# H1FX H1 histone family member X, Homo sapiens

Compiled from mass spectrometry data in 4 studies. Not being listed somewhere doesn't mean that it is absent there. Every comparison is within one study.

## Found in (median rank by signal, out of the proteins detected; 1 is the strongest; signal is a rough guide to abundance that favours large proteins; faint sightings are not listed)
- NALM-6 cells [rank 1600 of 8100 (1 study)]
- ReN-derived astrocytes [rank 1200 of 2300 (1 study)]
- brain microvascular endothelial cells [rank 3400 of 4900 (1 study)]

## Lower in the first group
- day 59 duct-like organoids vs day 13 pancreatic progenitors — pancreatic cells differentiated in vitro from human embryonic stem cell line HUES8 — 1.9-fold (n=3)